## Proteome response of human U-2 OS osteosarcoma cells to 24 h of interferon-gamma

U-2 OS osteosarcoma cells were exposed to 50 ng/ml recombinant interferon-gamma for 24 hours and compared with untreated cells harvested at the same time. Interferon-gamma signals through JAK kinases and the transcription factor STAT1 to induce genes for antigen processing and presentation, antimicrobial defence and interferon signalling itself.

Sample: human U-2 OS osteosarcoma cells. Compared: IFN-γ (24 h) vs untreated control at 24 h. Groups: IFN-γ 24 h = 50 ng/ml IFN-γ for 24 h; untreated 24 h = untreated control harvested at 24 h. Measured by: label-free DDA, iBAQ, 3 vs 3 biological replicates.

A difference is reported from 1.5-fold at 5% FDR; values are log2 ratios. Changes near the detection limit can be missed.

Of 4848 proteins compared, 115 were higher and 35 lower in “IFN-γ 24 h” than in “untreated 24 h”.

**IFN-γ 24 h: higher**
• GBP2 Guanylate-binding protein 2 [P32456] — +4.5
• PARP9 Protein mono-ADP-ribosyltransferase PARP9 [Q8IXQ6] — +4.4
• PARP14 Protein mono-ADP-ribosyltransferase PARP14 [Q460N5] — +4.1
• DTX3L E3 ubiquitin-protein ligase DTX3L [Q8TDB6] — +4.1
• TAP1 Antigen peptide transporter 1 [Q03518] — +3.9
• UBE2L6 Ubiquitin/ISG15-conjugating enzyme E2 L6 [O14933] — +3.8
• GBP1 Guanylate-binding protein 1 [P32455] — +3.7
• WARS1 Tryptophan--tRNA ligase, cytoplasmic [P23381] — +3.7
• CC2D1A Coiled-coil and C2 domain-containing protein 1A [Q6P1N0] — +3.6
• TAP2 Antigen peptide transporter 2 [Q03519] — +3.5
• PSMB8 Proteasome subunit beta type-8 [P28062] — +3.5
• VPS11 Vacuolar protein sorting-associated protein 11 homolog [Q9H270] — +3.5
• PSMB10 Proteasome subunit beta type-10 [P40306] — +3.4
• B2M Beta-2-microglobulin [P61769] — +3.3
• STAT1 Signal transducer and activator of transcription 1-alpha/beta [P42224] — +3.2
• TAPBP Tapasin [O15533] — +2.8
• HLA-B HLA class I histocompatibility antigen, B alpha chain [P01889] — +2.7
• SGTA Small glutamine-rich tetratricopeptide repeat-containing protein alpha [O43765] — +2.7
• PARVG Gamma-parvin [Q9HBI0] — +2.7
• STXBP4 Syntaxin-binding protein 4 [Q6ZWJ1] — +2.6
• APOL2 Apolipoprotein L2 [Q9BQE5] — +2.6
• TIMELESS Protein timeless homolog [Q9UNS1] — +2.5
• IFIT5 Interferon-induced protein with tetratricopeptide repeats 5 [Q13325] — +2.5
• AKAP10 A-kinase anchor protein 10, mitochondrial [O43572] — +2.4
• STAT2 Signal transducer and activator of transcription 2 [P52630] — +2.4
• UPP1 Uridine phosphorylase 1 [Q16831] — +2.3
• CENPX Centromere protein X [A8MT69] — +2.2
• GSDMD Gasdermin-D [P57764] — +2.2
• PML Protein PML [P29590] — +2.2
• NDUFB5 NADH dehydrogenase [ubiquinone] 1 beta subcomplex subunit 5, mitochondrial [O43674] — +2.0
• KDELR2 ER lumen protein-retaining receptor 2 [P33947] — +2.0
• SNRPB2 U2 small nuclear ribonucleoprotein B'' [P08579] — +2.0
• ASPHD2 Aspartate beta-hydroxylase domain-containing protein 2 [Q6ICH7] — +1.9
• HLTF Helicase-like transcription factor [Q14527] — +1.8
• SAP30 Histone deacetylase complex subunit SAP30 [O75446] — +1.8
• PSME2 Proteasome activator complex subunit 2 [Q9UL46] — +1.8
• RNF213 E3 ubiquitin-protein ligase RNF213 [Q63HN8] — +1.8
• PSMB9 Proteasome subunit beta type-9 [P28065] — +1.8
• ATL1 Atlastin-1 [Q8WXF7] — +1.7
• SAP18 Histone deacetylase complex subunit SAP18 [O00422] — +1.7
• COTL1 Coactosin-like protein [Q14019] — +1.7
• TIA1 Cytotoxic granule associated RNA binding protein TIA1 [P31483] — +1.6
• VRK1 Serine/threonine-protein kinase VRK1 [Q99986] — +1.6
• VPS29 Vacuolar protein sorting-associated protein 29 [Q9UBQ0] — +1.6
• HLA-C HLA class I histocompatibility antigen, C alpha chain [P10321] — +1.5
• ADK Adenosine kinase [P55263] — +1.5
• ITGA6 Integrin alpha-6 [P23229] — +1.4
• BLVRA Biliverdin reductase A [P53004] — +1.4
• ERAP1 Endoplasmic reticulum aminopeptidase 1 [Q9NZ08] — +1.4
• RMND1 Required for meiotic nuclear division protein 1 homolog [Q9NWS8] — +1.3
• S100A2 Protein S100-A2 [P29034] — +1.3
• PON2 Serum paraoxonase/arylesterase 2 [Q15165] — +1.3
• DNPEP Aspartyl aminopeptidase [Q9ULA0] — +1.3
• HLA-A HLA class I histocompatibility antigen, A alpha chain [P04439] — +1.3
• BAK1 Bcl-2 homologous antagonist/killer [Q16611] — +1.2
• RFTN1 Raftlin [Q14699] — +1.2
• RBM3 RNA-binding protein 3 [P98179] — +1.1
• HIGD1A HIG1 domain family member 1A, mitochondrial [Q9Y241] — +1.1
• AP2S1 AP-2 complex subunit sigma [P53680] — +1.1
• PPP1R8 Nuclear inhibitor of protein phosphatase 1 [Q12972] — +1.1
• ISOC2 Isochorismatase domain-containing protein 2 [Q96AB3] — +1.0
• MFN1 Mitofusin-1 [Q8IWA4] — +1.0
• LAP3 Cytosol aminopeptidase [P28838] — +1.0
• PSME1 Proteasome activator complex subunit 1 [Q06323] — +1.0
• BTF3L4 Transcription factor BTF3 homolog 4 [Q96K17] — +1.0
• KRT18 Keratin, type I cytoskeletal 18 [P05783] — +1.0
• KPNA6 Importin subunit alpha-7 [O60684] — +1.0
• SRM Spermidine synthase [P19623] — +1.0
• ZC3HAV1 Zinc finger CCCH-type antiviral protein 1 [Q7Z2W4] — +1.0
• LGALS3BP Galectin-3-binding protein [Q08380] — +1.0
• DR1 Protein Dr1 [Q01658] — +0.9
• NSDHL Sterol-4-alpha-carboxylate 3-dehydrogenase, decarboxylating [Q15738] — +0.9
• EIF2B1 Translation initiation factor eIF2B subunit alpha [Q14232] — +0.9
• ERP44 Endoplasmic reticulum resident protein 44 [Q9BS26] — +0.9
• S100A11 Protein S100-A11 [P31949] — +0.8
• RANBP1 Ran-specific GTPase-activating protein [P43487] — +0.8
• TNPO1 Transportin-1 [Q92973] — +0.8
• TUBB Tubulin beta chain [P07437] — +0.8
• SF3B4 Splicing factor 3B subunit 4 [Q15427] — +0.8
• SOD2 Superoxide dismutase [Mn], mitochondrial [P04179] — +0.7
• UFD1 Ubiquitin recognition factor in ER-associated degradation protein 1 [Q92890] — +0.7
• PCBP1 Poly(rC)-binding protein 1 [Q15365] — +0.7
• EIF3L Eukaryotic translation initiation factor 3 subunit L [Q9Y262] — +0.7
• PPA1 Inorganic pyrophosphatase [Q15181] — +0.7
• RBBP4 Histone-binding protein RBBP4 [Q09028] — +0.7
• GDI2 Rab GDP dissociation inhibitor beta [P50395] — +0.7
• PSMB3 Proteasome subunit beta type-3 [P49720] — +0.6
• IFI16 Gamma-interferon-inducible protein 16 [Q16666] — +0.6

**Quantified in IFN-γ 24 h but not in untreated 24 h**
• COPS9 COP9 signalosome complex subunit 9 [Q8WXC6] — 3/3 replicates
• ATRAID All-trans retinoic acid-induced differentiation factor [Q6UW56] — 3/3 replicates
• ZFYVE1 Zinc finger FYVE domain-containing protein 1 [Q9HBF4] — 3/3 replicates
• TRIM44 Tripartite motif-containing protein 44 [Q96DX7] — 3/3 replicates
• RAD23A UV excision repair protein RAD23 homolog A [P54725] — 3/3 replicates
• CD74 HLA class II histocompatibility antigen gamma chain [P04233] — 3/3 replicates
• IFIT3 Interferon-induced protein with tetratricopeptide repeats 3 [O14879] — 3/3 replicates
• DCAF7 DDB1- and CUL4-associated factor 7 [P61962] — 3/3 replicates
• CD82 CD82 antigen [P27701] — 3/3 replicates
• CASP4 Caspase-4 [P49662] — 3/3 replicates
• PARP10 Protein mono-ADP-ribosyltransferase PARP10 [Q53GL7] — 3/3 replicates
• TAPBPL Tapasin-related protein [Q9BX59] — 3/3 replicates
• NAA40 N-alpha-acetyltransferase 40 [Q86UY6] — 3/3 replicates
• MAPRE3 Microtubule-associated protein RP/EB family member 3 [Q9UPY8] — 3/3 replicates
• IFIT1 Antiviral innate immune response effector IFIT1 [P09914] — 3/3 replicates
• SNX27 Sorting nexin-27 [Q96L92] — 3/3 replicates
• TRUB1 Pseudouridylate synthase TRUB1 [Q8WWH5] — 3/3 replicates
• IRF1 Interferon regulatory factor 1 [P10914] — 3/3 replicates
• TMPPE Transmembrane protein with metallophosphoesterase domain [Q6ZT21] — 3/3 replicates
• PM20D2 Xaa-Arg dipeptidase [Q8IYS1] — 3/3 replicates
• SNX24 Sorting nexin-24 [Q9Y343] — 3/3 replicates
• BCAR1 Breast cancer anti-estrogen resistance protein 1 [P56945] — 3/3 replicates
• CTSS Cathepsin S [P25774] — 3/3 replicates
• LZTFL1 Leucine zipper transcription factor-like protein 1 [Q9NQ48] — 3/3 replicates
• FAM234A Protein FAM234A [Q9H0X4] — 3/3 replicates
• GCFC2 Intron Large complex component GCFC2 [P16383] — 3/3 replicates
• UBA7 Ubiquitin-like modifier-activating enzyme 7 [P41226] — 3/3 replicates

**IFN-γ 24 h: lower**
• GRAMD1A Protein Aster-A [Q96CP6] — -4.7
• NTNG1 Netrin-G1 [Q9Y2I2] — -3.5
• MRTFA Myocardin-related transcription factor A [Q969V6] — -2.5
• IAH1 Isoamyl acetate-hydrolyzing esterase 1 homolog [Q2TAA2] — -2.5
• MMAB Corrinoid adenosyltransferase MMAB [Q96EY8] — -2.5
• PSPH Phosphoserine phosphatase [P78330] — -2.4
• TMEM205 Transmembrane protein 205 [Q6UW68] — -2.2
• CD151 CD151 antigen [P48509] — -2.1
• PLSCR3 Phospholipid scramblase 3 [Q9NRY6] — -2.1
• AMIGO2 Amphoterin-induced protein 2 [Q86SJ2] — -2.0
• PSMB6 Proteasome subunit beta type-6 [P28072] — -2.0
• SMAP1 Stromal membrane-associated protein 1 [Q8IYB5] — -1.9
• FAM210A Protein FAM210A [Q96ND0] — -1.9
• TOMM7 Mitochondrial import receptor subunit TOM7 homolog [Q9P0U1] — -1.8
• BCKDHA 2-oxoisovalerate dehydrogenase subunit alpha, mitochondrial [P12694] — -1.8
• TATDN1 Deoxyribonuclease TATDN1 [Q6P1N9] — -1.7
• PSMB5 Proteasome subunit beta type-5 [P28074] — -1.6
• STEAP3 Metalloreductase STEAP3 [Q658P3] — -1.6
• POMGNT2 Protein O-linked-mannose beta-1,4-N-acetylglucosaminyltransferase 2 [Q8NAT1] — -1.4
• FXN Frataxin, mitochondrial [Q16595] — -1.3
• DNAJC5 DnaJ homolog subfamily C member 5 [Q9H3Z4] — -1.2
• COQ6 Ubiquinone biosynthesis monooxygenase COQ6, mitochondrial [Q9Y2Z9] — -1.1
• COL1A1 Collagen alpha-1(I) chain [P02452] — -1.1
• GLRX5 Glutaredoxin-related protein 5, mitochondrial [Q86SX6] — -1.0
• RRAS Ras-related protein R-Ras [P10301] — -0.9
• RPL35A Large ribosomal subunit protein eL33 [P18077] — -0.9
• EXOSC8 Exosome complex component RRP43 [Q96B26] — -0.9
• NPC2 NPC intracellular cholesterol transporter 2 [P61916] — -0.8
• NENF Neudesin [Q9UMX5] — -0.7
• GPNMB Transmembrane glycoprotein NMB [Q14956] — -0.7
• CHCHD2/CHCHD2P9 Coiled-coil-helix-coiled-coil-helix domain-containing protein 2 [Q9Y6H1] — -0.7
• DHCR7 7-dehydrocholesterol reductase [Q9UBM7] — -0.7
• H1-1 Histone H1.1 [Q02539] — -0.7
• NOP10 H/ACA ribonucleoprotein complex subunit 3 [Q9NPE3] — -0.7
• CISD1 CDGSH iron-sulfur domain-containing protein 1 [Q9NZ45] — -0.6

The induced proteins include the classic interferon-gamma program: guanylate-binding proteins GBP1 and GBP2, STAT1 and STAT2, the PARP9–DTX3L–PARP14 complex, tryptophan–tRNA ligase, and the antigen-presentation machinery including TAP1, TAP2, tapasin, beta-2-microglobulin and HLA-B, with CD74 detected only after treatment. The immunoproteasome subunits PSMB8 and PSMB10 rise while the constitutive subunits PSMB5 and PSMB6 fall, consistent with exchange of catalytic subunits. ISG15-conjugation enzymes UBE2L6 and UBA7 are also induced.